# Phosphatidylcholine species in the (peri)nuclear fraction of mouse NIH-3T3 fibroblasts

Mouse NIH-3T3 fibroblasts were treated with DMSO vehicle for 48 h, swollen in hypotonic buffer and broken by passage through a fine needle. The low-speed pellet, holding nuclei with their attached perinuclear membranes, was collected, and its phosphatidylcholine (PC) species were measured by targeted LC-MS/MS. Each species is named by its two fatty acyl chains (carbons:double bonds).

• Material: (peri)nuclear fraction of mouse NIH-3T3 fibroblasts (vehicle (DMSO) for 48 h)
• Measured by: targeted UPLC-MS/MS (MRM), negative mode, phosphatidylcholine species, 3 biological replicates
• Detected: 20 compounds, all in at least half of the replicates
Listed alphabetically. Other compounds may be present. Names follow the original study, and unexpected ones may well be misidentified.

PC 14:0_16:0; PC 16:0/16:0; PC 16:0_16:1; PC 16:0_18:1; PC 16:0_20:3; PC 16:0_20:4; PC 16:0_22:5; PC 16:0_22:6; PC 16:1_18:1; PC 18:0_18:1; PC 18:0_20:3; PC 18:0_20:4; PC 18:0_22:5; PC 18:0_22:6; PC 18:1/18:1; PC 18:1_18:2; PC 18:1_20:3; PC 18:1_20:4; PC 18:1_22:5; PC 18:1_22:6.

This is a crude fraction. Besides nuclei it contains perinuclear endoplasmic reticulum and cells that survived the needle step and were homogenized afterwards, so it is not pure nuclear envelope. Chain positions on the glycerol backbone are mostly unresolved, and isomers with the same chain composition may be reported together.